== ZNF710 – Zinc finger protein 710 in Homo sapiens ==

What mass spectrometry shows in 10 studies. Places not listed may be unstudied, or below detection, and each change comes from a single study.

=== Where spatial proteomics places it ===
nucleus	NCI-H2009 cells, HEK293 cells
high-density nucleosol, including ribosome	HCC827 cells, MCF7 cells

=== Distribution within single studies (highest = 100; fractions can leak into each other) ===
COG-LL-394h cells 100, COG-LL-317 cells 80, MOLT-14 cells 75, RCH-ACV cells 75, down to DND-41 cells 29
fractions of neural stem cells: nucleus 100, whole 21, cytosol 7

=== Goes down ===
human CHLA-10 Ewing sarcoma cells with doxycycline-inducible EWSR1-FLI1 shRNA | doxycycline-induced EWSR1-FLI1 knockdown vs untreated | 3.3× (n=3)
human MHH-ES-1 Ewing sarcoma cells with doxycycline-inducible EWSR1-FLI1 shRNA | doxycycline-induced EWSR1-FLI1 knockdown vs untreated | 2× (n=3)

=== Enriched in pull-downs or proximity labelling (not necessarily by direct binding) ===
BirA fusion streptavidin pull-downs from human CTV-1 cells | PU.1 ΔQ-BirA vs NLS-BirA | quantified only in PU.1 ΔQ-BirA (n=3)
anti-EVI1 immunoprecipitates from nuclear lysates of human MUTZ3 cells vs IgG control immunoprecipitates from nuclear lysates of human MUTZ3 cells | EVI1 IP vs IgG IP, in 4x PLASS control cells | quantified only in EVI1 IP PLASS (n=3)
neutravidin pull-downs of biotinylated proteins from human NB4 cells expressing BirA ligase | C/EBPα p30-BirA vs BirA alone | quantified only in p30-BirA (n=4)

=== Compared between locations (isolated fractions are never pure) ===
human neural stem cells | nucleus vs whole cell input | 4.1× higher (n=4)
human neural stem cells | nucleus vs cytosol | 12× higher (n=4)

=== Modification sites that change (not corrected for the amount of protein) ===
S542 phosphorylation (Q8N1W2): human BL-2 Burkitt lymphoma cells | 30 min anti-IgM stimulation vs unstimulated, both with DMSO solvent | 1.5× lower (n=2)